## Proteome of whole mouse brain at 3 months of age (1 to 264 of 5812)

Whole brains from 3-month-old mice, with the olfactory bulbs removed, were homogenized in detergent buffer and their proteins measured by label-free mass spectrometry. These samples served as the bulk-tissue reference for brain endothelial cells isolated from the same kind of animals.

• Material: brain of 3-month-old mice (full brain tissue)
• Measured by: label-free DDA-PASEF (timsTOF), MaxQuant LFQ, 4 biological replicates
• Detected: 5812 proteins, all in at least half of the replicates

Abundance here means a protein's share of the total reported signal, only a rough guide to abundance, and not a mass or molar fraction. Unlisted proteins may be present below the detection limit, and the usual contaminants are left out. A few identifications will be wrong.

Gene	Protein id	Protein name	Amount (%)	Seen in
Mbp	P04370	Myelin basic protein	1.9	4/4
Plp1	P60202	Myelin proteolipid protein	1.3	4/4
Ckb	Q04447	Creatine kinase B-type	0.73	4/4
Aldoa	P05064	Fructose-bisphosphate aldolase A	0.7	4/4
Cnp	P16330	2',3'-cyclic-nucleotide 3'-phosphodiesterase	0.7	4/4
Ywhaz	P63101	14-3-3 protein zeta/delta	0.66	4/4
Calm3/Calm2/Calm1	P0DP28	Calmodulin-3	0.62	4/4
Dpysl2	O08553	Dihydropyrimidinase-related protein 2	0.61	4/4
Atp5f1b	P56480	ATP synthase F(1) complex catalytic subunit beta, mitochondrial	0.59	4/4
Mdh1	P14152	Malate dehydrogenase, cytoplasmic	0.59	4/4
Gapdh	P16858	Glyceraldehyde-3-phosphate dehydrogenase	0.53	4/4
Ppia	P17742	Peptidyl-prolyl cis-trans isomerase A	0.52	4/4
Atp5f1a	Q03265	ATP synthase F(1) complex subunit alpha, mitochondrial	0.5	4/4
Atp1a3	Q6PIC6	Sodium/potassium-transporting ATPase subunit alpha-3	0.49	4/4
Tubb4a	Q9D6F9	Tubulin beta-4A chain	0.48	4/4
Atp1b1	P14094	Sodium/potassium-transporting ATPase subunit beta-1	0.45	4/4
Hspa8	P63017	Heat shock cognate 71 kDa protein	0.44	4/4
Atp5mg	Q9CPQ8	ATP synthase F(0) complex subunit g, mitochondrial	0.43	4/4
Pgk1	P09411	Phosphoglycerate kinase 1	0.41	4/4
Basp1	Q91XV3	Brain acid soluble protein 1	0.41	4/4
Actb	P60710	Actin, cytoplasmic 1	0.4	4/4
Mdh2	P08249	Malate dehydrogenase, mitochondrial	0.4	4/4
Tuba4a	P68368	Tubulin alpha-4A chain	0.38	4/4
Cfl1	P18760	Cofilin-1	0.38	4/4
Pkm	P52480	Pyruvate kinase PKM	0.37	4/4
Gnb1	P62874	Guanine nucleotide-binding protein G(I)/G(S)/G(T) subunit beta-1	0.37	4/4
Tpi1	P17751	Triosephosphate isomerase	0.36	4/4
Uchl1	Q9R0P9	Ubiquitin carboxyl-terminal hydrolase isozyme L1	0.36	4/4
Tubb2a	Q7TMM9	Tubulin beta-2A chain	0.36	4/4
Slc25a4	P48962	ADP/ATP translocase 1	0.35	4/4
Pebp1	P70296	Phosphatidylethanolamine-binding protein 1	0.35	4/4
Actg1	P63260	Actin, cytoplasmic 2	0.35	4/4
Glul	P15105	Glutamine synthetase	0.35	4/4
Cltc	Q68FD5	Clathrin heavy chain 1	0.34	4/4
Eno1	P17182	Alpha-enolase	0.34	4/4
Ywhag	P61982	14-3-3 protein gamma	0.32	4/4
Stxbp1	O08599	Syntaxin-binding protein 1	0.32	4/4
Slc1a2	P43006	Excitatory amino acid transporter 2	0.31	4/4
Atp1b2	P14231	Sodium/potassium-transporting ATPase subunit beta-2	0.31	4/4
Camk2a	P11798	Calcium/calmodulin-dependent protein kinase type II subunit alpha	0.3	4/4
Nefm	P08553	Neurofilament medium polypeptide	0.29	4/4
Ldhb	P16125	L-lactate dehydrogenase B chain	0.29	4/4
Gnao1	P18872	Guanine nucleotide-binding protein G(o) subunit alpha	0.29	4/4
Tubb3	Q9ERD7	Tubulin beta-3 chain	0.28	4/4
Slc25a3	Q8VEM8	Solute carrier family 25 member 3	0.28	4/4
Gpi	P06745	Glucose-6-phosphate isomerase	0.28	4/4
Ywhae	P62259	14-3-3 protein epsilon	0.28	4/4
Snap25	P60879	Synaptosomal-associated protein 25	0.28	4/4
Slc25a5	P51881	ADP/ATP translocase 2	0.28	4/4
Cox6b1	P56391	Cytochrome c oxidase subunit 6B1	0.27	4/4
Cox6a1	P43024	Cytochrome c oxidase subunit 6A1, mitochondrial	0.26	4/4
Ckmt1	P30275	Creatine kinase U-type, mitochondrial	0.26	4/4
Ca2	P00920	Carbonic anhydrase 2	0.25	4/4
Syn2	Q64332	Synapsin-2	0.24	4/4
Aco2	Q99KI0	Aconitate hydratase, mitochondrial	0.24	4/4
Pgam1	Q9DBJ1	Phosphoglycerate mutase 1	0.24	4/4
Aldoc	P05063	Fructose-bisphosphate aldolase C	0.24	4/4
Stx1b	P61264	Syntaxin-1B	0.24	4/4
Atp5f1d	Q9D3D9	ATP synthase F(1) complex subunit delta, mitochondrial	0.24	4/4
Rab3a	P63011	Ras-related protein Rab-3A	0.24	4/4
Got2	P05202	Aspartate aminotransferase, mitochondrial	0.23	4/4
Cs	Q9CZU6	Citrate synthase, mitochondrial	0.23	4/4
Dnmbp	Q6TXD4	Dynamin-binding protein	0.23	4/4
Tubb5	P99024	Tubulin beta-5 chain	0.23	4/4
Mtco2	P00405	Cytochrome c oxidase subunit 2	0.23	4/4
Syn1	O88935	Synapsin-1	0.23	4/4
Sod2	P09671	Superoxide dismutase [Mn], mitochondrial	0.22	4/4
Cox5a	P12787	Cytochrome c oxidase subunit 5A, mitochondrial	0.22	4/4
Pdhb	Q9D051	Pyruvate dehydrogenase E1 component subunit beta, mitochondrial	0.22	4/4
Sh3gl2	Q62420	Endophilin-A1	0.21	4/4
Cd81	P35762	CD81 antigen	0.21	4/4
Rps27a/Uba52/Ubb/…	P62983	Ubiquitin-ribosomal protein eS31 fusion protein	0.21	4/4
Atp5pb	Q9CQQ7	ATP synthase peripheral stalk subunit b, mitochondrial	0.21	4/4
Dnm1	P39053	Dynamin-1	0.2	4/4
Ywhaq	P68254	14-3-3 protein theta	0.2	4/4
Eef1a1	P10126	Elongation factor 1-alpha 1	0.2	4/4
Got1	P05201	Aspartate aminotransferase, cytoplasmic	0.2	4/4
Uqcrh	P99028	Cytochrome b-c1 complex subunit 6, mitochondrial	0.2	4/4
Atp5pd	Q9DCX2	ATP synthase peripheral stalk subunit d, mitochondrial	0.19	4/4
Arhgdia	Q99PT1	Rho GDP-dissociation inhibitor 1	0.19	4/4
Nefl	P08551	Neurofilament light polypeptide	0.19	4/4
Dbi	P31786	Acyl-CoA-binding protein	0.19	4/4
Prdx6	O08709	Peroxiredoxin-6	0.19	4/4
Atp1a2	Q6PIE5	Sodium/potassium-transporting ATPase subunit alpha-2	0.19	4/4
Myo5a	Q99104	Unconventional myosin-Va	0.18	4/4
Ywhab	Q9CQV8	14-3-3 protein beta/alpha	0.18	4/4
Idh3a	Q9D6R2	Isocitrate dehydrogenase [NAD] subunit alpha, mitochondrial	0.18	4/4
Atp5mf	P56135	ATP synthase F(0) complex subunit f, mitochondrial	0.18	4/4
Prdx2	Q61171	Peroxiredoxin-2	0.17	4/4
Suclg1	Q9WUM5	Succinate--CoA ligase [ADP/GDP-forming] subunit alpha, mitochondrial	0.17	4/4
Atp1a1	Q8VDN2	Sodium/potassium-transporting ATPase subunit alpha-1	0.17	4/4
Slc25a12	Q8BH59	Electrogenic aspartate/glutamate antiporter SLC25A12, mitochondrial	0.17	4/4
Abat	P61922	4-aminobutyrate aminotransferase, mitochondrial	0.17	4/4
Ncdn	Q9Z0E0	Neurochondrin	0.17	4/4
Uqcrc1	Q9CZ13	Cytochrome b-c1 complex subunit 1, mitochondrial	0.17	4/4
Uqcrc2	Q9DB77	Cytochrome b-c1 complex subunit 2, mitochondrial	0.17	4/4
Hbb-b1	P02088	Hemoglobin subunit beta-1	0.17	4/4
Hsp90aa1	P07901	Heat shock protein HSP 90-alpha	0.17	4/4
Hspd1	P63038	60 kDa heat shock protein, mitochondrial	0.17	4/4
Nrgn	P60761	Neurogranin	0.16	4/4
Atp5po	Q9DB20	ATP synthase peripheral stalk subunit OSCP, mitochondrial	0.16	4/4
Glud1	P26443	Glutamate dehydrogenase 1, mitochondrial	0.16	4/4
Gstp1/Gstp2	P19157	Glutathione S-transferase P 1	0.16	4/4
Ndufa4	Q62425	Cytochrome c oxidase subunit NDUFA4	0.16	4/4
Gdi1	P50396	Rab GDP dissociation inhibitor alpha	0.16	4/4
Septin7	O55131	Septin-7	0.16	4/4
Syp	Q62277	Synaptophysin	0.15	4/4
Hsp90ab1	P11499	Heat shock protein HSP 90-beta	0.15	4/4
Mif	P34884	Macrophage migration inhibitory factor	0.15	4/4
Snca	O55042	Alpha-synuclein	0.15	4/4
Vamp2	P63044	Vesicle-associated membrane protein 2	0.15	4/4
Eef1a2	P62631	Elongation factor 1-alpha 2	0.15	4/4
Pacsin1	Q61644	Protein kinase C and casein kinase substrate in neurons protein 1	0.15	4/4
Prdx5	P99029	Peroxiredoxin-5, mitochondrial	0.15	4/4
Atp6v1b2	P62814	V-type proton ATPase subunit B, brain isoform	0.15	4/4
Eno2	P17183	Gamma-enolase	0.15	4/4
Ina	P46660	Alpha-internexin	0.15	4/4
Dld	O08749	Dihydrolipoyl dehydrogenase, mitochondrial	0.15	4/4
Atp6v1a	P50516	V-type proton ATPase catalytic subunit A	0.15	4/4
Tkt	P40142	Transketolase	0.15	4/4
Thy1	P01831	Thy-1 membrane glycoprotein	0.15	4/4
Sncb	Q91ZZ3	Beta-synuclein	0.15	4/4
Nsf	P46460	Vesicle-fusing ATPase	0.15	4/4
Slc1a3	P56564	Excitatory amino acid transporter 1	0.14	4/4
Ldha	P06151	L-lactate dehydrogenase A chain	0.14	4/4
Snap91	Q61548	Clathrin coat assembly protein AP180	0.14	4/4
Dlat	Q8BMF4	Dihydrolipoyllysine-residue acetyltransferase component of pyruvate dehydrogenase complex, mitochondrial	0.14	4/4
Sucla2	Q9Z2I9	Succinate--CoA ligase [ADP-forming] subunit beta, mitochondrial	0.14	4/4
Fh	P97807	Fumarate hydratase, mitochondrial	0.14	4/4
Ywhah	P68510	14-3-3 protein eta	0.14	4/4
Trappc11	B2RXC1	Trafficking protein particle complex subunit 11	0.14	4/4
Ndrg2	Q9QYG0	Protein NDRG2	0.14	4/4
Acat1	Q8QZT1	Acetyl-CoA acetyltransferase, mitochondrial	0.14	4/4
Cenpf	E9Q3P4	Centromere protein F	0.14	2/4
Pfn2	Q9JJV2	Profilin-2	0.13	4/4
Ppp3ca	P63328	Protein phosphatase 3 catalytic subunit alpha	0.13	4/4
Cycs	P62897	Cytochrome c, somatic	0.13	4/4
Cplx2	P84086	Complexin-2	0.13	4/4
Ap2m1	P84091	AP-2 complex subunit mu	0.13	4/4
Vdac1	Q60932	Non-selective voltage-gated ion channel VDAC1	0.13	4/4
Mapt	P10637	Microtubule-associated protein tau	0.13	4/4
Vsnl1	P62761	Visinin-like protein 1	0.13	4/4
Sptan1	P16546	Spectrin alpha chain, non-erythrocytic 1	0.13	4/4
Ppp2r1a	Q76MZ3	Serine/threonine-protein phosphatase 2A 65 kDa regulatory subunit A alpha isoform	0.13	4/4
Cox4i1	P19783	Cytochrome c oxidase subunit 4 isoform 1, mitochondrial	0.13	4/4
Atp6v1g2	Q9WTT4	V-type proton ATPase subunit G 2	0.13	4/4
Atp2b2	Q9R0K7	Plasma membrane calcium-transporting ATPase 2	0.13	4/4
Acot7	Q91V12	Cytosolic acyl coenzyme A thioester hydrolase	0.13	4/4
Fkbp1a	P26883	Peptidyl-prolyl cis-trans isomerase FKBP1A	0.13	4/4
Prrt2	E9PUL5	Proline-rich transmembrane protein 2	0.13	4/4
Mog	Q61885	Myelin-oligodendrocyte glycoprotein	0.13	4/4
Pfkm	P47857	ATP-dependent 6-phosphofructokinase, muscle type	0.13	4/4
Atp5f1c	Q91VR2	ATP synthase F(1) complex subunit gamma, mitochondrial	0.13	4/4
Gnb2	P62880	Guanine nucleotide-binding protein G(I)/G(S)/G(T) subunit beta-2	0.12	4/4
Tppp	Q7TQD2	Tubulin polymerization-promoting protein	0.12	4/4
Crmp1	P97427	Dihydropyrimidinase-related protein 1	0.12	4/4
L1cam	P11627	Neural cell adhesion molecule L1	0.12	4/4
Pafah1b1	P63005	Platelet-activating factor acetylhydrolase IB subunit beta	0.12	4/4
Rac1	P63001	Ras-related C3 botulinum toxin substrate 1	0.12	4/4
Gpm6a	P35802	Neuronal membrane glycoprotein M6-a	0.12	4/4
Pcp4	P63054	Calmodulin regulator protein PCP4	0.12	4/4
Slc25a22	Q9D6M3	Mitochondrial glutamate carrier 1	0.12	4/4
Rtn1	Q8K0T0	Reticulon-1	0.12	4/4
Map6	Q7TSJ2	Microtubule-associated protein 6	0.12	4/4
Septin11	Q8C1B7	Septin-11	0.12	4/4
Uba1	Q02053	Ubiquitin-like modifier-activating enzyme 1	0.11	4/4
Vcp	Q01853	Transitional endoplasmic reticulum ATPase	0.11	4/4
Idh3b	Q91VA7	Isocitrate dehydrogenase	0.11	4/4
Sptbn1	Q62261	Spectrin beta chain, non-erythrocytic 1	0.11	4/4
Hba	P01942	Hemoglobin subunit alpha	0.11	4/4
Cox6c	Q9CPQ1	Cytochrome c oxidase subunit 6C	0.11	4/4
Dlst	Q9D2G2	Dihydrolipoyllysine-residue succinyltransferase component of 2-oxoglutarate dehydrogenase complex, mitochondrial	0.11	4/4
Qdpr	Q8BVI4	Dihydropteridine reductase	0.11	4/4
Pdha1	P35486	Pyruvate dehydrogenase E1 component subunit alpha, somatic form, mitochondrial	0.11	4/4
Crym	O54983	Ketimine reductase mu-crystallin	0.11	4/4
Tagln3	Q9R1Q8	Transgelin-3	0.11	4/4
Ndufs8	Q8K3J1	NADH dehydrogenase [ubiquinone] iron-sulfur protein 8, mitochondrial	0.11	4/4
Map2	P20357	Microtubule-associated protein 2	0.1	4/4
Ncam1	P13595	Neural cell adhesion molecule 1	0.1	4/4
Prdx1	P35700	Peroxiredoxin-1	0.1	4/4
Sod1	P08228	Superoxide dismutase [Cu-Zn]	0.1	4/4
Arpc1a	Q9R0Q6	Actin-related protein 2/3 complex subunit 1A	0.1	4/4
Sdha	Q8K2B3	Succinate dehydrogenase [ubiquinone] flavoprotein subunit, mitochondrial	0.1	4/4
Hint1	P70349	Adenosine 5'-monophosphoramidase HINT1	0.1	4/4
Cap1	P40124	Adenylyl cyclase-associated protein 1	0.1	4/4
Nefh	P19246	Neurofilament heavy polypeptide	0.1	4/4
Idh3g	P70404	Isocitrate dehydrogenase [NAD] subunit gamma 1, mitochondrial	0.1	4/4
Cyc1	Q9D0M3	Cytochrome c1, heme protein, mitochondrial	0.1	4/4
Marcks	P26645	Myristoylated alanine-rich C-kinase substrate	0.1	4/4
Ube2n	P61089	Ubiquitin-conjugating enzyme E2 N	0.1	4/4
Cdc42	P60766	Cell division control protein 42 homolog	0.1	4/4
Atp6v1e1	P50518	V-type proton ATPase subunit E 1	0.1	4/4
Rtn4	Q99P72	Reticulon-4	0.099	4/4
Sirt2	Q8VDQ8	NAD-dependent protein deacetylase sirtuin-2	0.099	4/4
Tmsb4x	P20065	Thymosin beta-4	0.098	4/4
Ak1	Q9R0Y5	Adenylate kinase isoenzyme 1	0.098	4/4
Cfl2	P45591	Cofilin-2	0.098	4/4
Hspe1	Q64433	10 kDa heat shock protein, mitochondrial	0.098	4/4
Cisd1	Q91WS0	CDGSH iron-sulfur domain-containing protein 1	0.097	4/4
S100b	P50114	Protein S100-B	0.097	4/4
Ndufs1	Q91VD9	NADH-ubiquinone oxidoreductase 75 kDa subunit, mitochondrial	0.097	4/4
Capza2	P47754	F-actin-capping protein subunit alpha-2	0.094	4/4
Nfasc	Q810U3	Neurofascin	0.094	4/4
Vcpip1	Q8CDG3	Deubiquitinating protein VCPIP1	0.094	4/4
Stip1	Q60864	Stress-induced-phosphoprotein 1	0.094	4/4
Gdi2	Q61598	Rab GDP dissociation inhibitor beta	0.093	4/4
Pcsk1n	Q9QXV0	ProSAAS	0.093	4/4
Gatd3	Q9D172	Glutamine amidotransferase-like class 1 domain-containing protein 3, mitochondrial	0.093	4/4
Sgta	Q8BJU0	Small glutamine-rich tetratricopeptide repeat-containing protein alpha	0.093	4/4
Syngr1	O55100	Synaptogyrin-1	0.093	4/4
Ran	P62827	GTP-binding nuclear protein Ran	0.093	4/4
Septin6	Q9R1T4	Septin-6	0.092	4/4
Syt1	P46096	Synaptotagmin-1	0.092	4/4
Mt3	P28184	Metallothionein-3	0.091	4/4
Sv2a	Q9JIS5	Synaptic vesicle glycoprotein 2A	0.09	4/4
Ppp2r5a	Q6PD03	Serine/threonine-protein phosphatase 2A 56 kDa regulatory subunit alpha isoform	0.09	4/4
Map1b	P14873	Microtubule-associated protein 1B	0.09	4/4
Pea15	Q62048	Astrocytic phosphoprotein PEA-15	0.089	4/4
Atp5me	Q06185	ATP synthase F(0) complex subunit e, mitochondrial	0.089	4/4
Rap1gds1	E9Q912	Rap1 GTPase-GDP dissociation stimulator 1	0.088	4/4
Pura	P42669	Transcriptional activator protein Pur-alpha	0.088	4/4
Gap43	P06837	Neuromodulin	0.087	4/4
Pfkp	Q9WUA3	ATP-dependent 6-phosphofructokinase, platelet type	0.087	4/4
Rtn3	Q9ES97	Reticulon-3	0.087	4/4
Usp5	P56399	Ubiquitin carboxyl-terminal hydrolase 5	0.086	4/4
Camk2b	P28652	Calcium/calmodulin-dependent protein kinase type II subunit beta	0.085	4/4
Gstm1	P10649	Glutathione S-transferase Mu 1	0.084	4/4
Uqcrb	Q9D855	Cytochrome b-c1 complex subunit 7	0.084	4/4
Fabp5	Q05816	Fatty acid-binding protein 5	0.084	4/4
Ndufb9	Q9CQJ8	NADH dehydrogenase [ubiquinone] 1 beta subcomplex subunit 9	0.084	4/4
Atp6v1h	Q8BVE3	V-type proton ATPase subunit H	0.083	4/4
Gna13	P27601	Guanine nucleotide-binding protein subunit alpha-13	0.083	4/4
Ndufb10	Q9DCS9	NADH dehydrogenase [ubiquinone] 1 beta subcomplex subunit 10	0.082	4/4
Map1a	Q9QYR6	Microtubule-associated protein 1A	0.082	4/4
Gpm6b	P35803	Neuronal membrane glycoprotein M6-b	0.082	4/4
Atp6v0a1	Q9Z1G4	V-type proton ATPase 116 kDa subunit a 1	0.082	4/4
Actr3	Q99JY9	Actin-related protein 3	0.082	4/4
Ap2b1	Q9DBG3	AP-2 complex subunit beta	0.081	4/4
Gng2	P63213	Guanine nucleotide-binding protein G(I)/G(S)/G(O) subunit gamma-2	0.081	4/4
Cyb5b	Q9CQX2	Cytochrome b5 type B	0.081	4/4
Cd47	Q61735	Leukocyte surface antigen CD47	0.081	4/4
Tnr	Q8BYI9	Tenascin-R	0.081	4/4
Sfxn3	Q91V61	Sideroflexin-3	0.08	4/4
Kpna6	O35345	Importin subunit alpha-7	0.08	4/4
Eef2	P58252	Elongation factor 2	0.08	4/4
Calb1	P12658	Calbindin	0.08	4/4
Add1	Q9QYC0	Alpha-adducin	0.079	4/4
Cds2	Q99L43	Phosphatidate cytidylyltransferase 2	0.078	4/4
Clta	O08585	Clathrin light chain A	0.076	4/4
Aldh5a1	Q8BWF0	Succinate-semialdehyde dehydrogenase, mitochondrial	0.076	4/4
Nipsnap1	O55125	Protein NipSnap homolog 1	0.075	4/4
Nptn	P97300	Neuroplastin	0.074	4/4
Mgst3	Q9CPU4	Glutathione S-transferase 3, mitochondrial	0.074	4/4
Txn	P10639	Thioredoxin	0.074	4/4
Uqcrfs1	Q9CR68	Cytochrome b-c1 complex subunit Rieske, mitochondrial	0.074	4/4
Crip2	Q9DCT8	Cysteine-rich protein 2	0.074	4/4
Napg	Q9CWZ7	Gamma-soluble NSF attachment protein	0.073	4/4
Uqcr10	Q8R1I1	Cytochrome b-c1 complex subunit 9	0.073	4/4
Hk1	P17710	Hexokinase-1	0.073	4/4
Tufm	Q8BFR5	Elongation factor Tu, mitochondrial	0.072	4/4
Atp5mk	Q78IK2	ATP synthase F(0) complex subunit k, mitochondrial	0.072	4/4
Slc25a11	Q9CR62	Mitochondrial 2-oxoglutarate/malate carrier protein	0.072	4/4
Matr3	Q8K310	Matrin-3	0.071	4/4
Sec24b	Q80ZX0	SEC24 homolog B, COPII coat complex component	0.071	4/4

Myelin basic protein and proteolipid protein lead the list, as expected for a myelin-rich organ, followed by brain creatine kinase, glycolytic enzymes, ATP synthase subunits and 14-3-3 proteins. Neuronal proteins such as Stxbp1, Snap25, Camk2a and neurofilament medium chain sit near the top, alongside the astrocytic glutamate transporter Slc1a2 and glutamine synthetase.